== CUBN (Cubilin) in Felis catus [A0ABI7YTC7] ==

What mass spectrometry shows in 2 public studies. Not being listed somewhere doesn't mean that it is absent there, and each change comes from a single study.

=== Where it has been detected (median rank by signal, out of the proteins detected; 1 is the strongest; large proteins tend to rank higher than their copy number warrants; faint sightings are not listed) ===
- renal cortex — no. 41 of 2600 (1 study)
- renal medulla — no. 230 of 2400 (1 study)
- urine — no. 100 of 200 (1 study)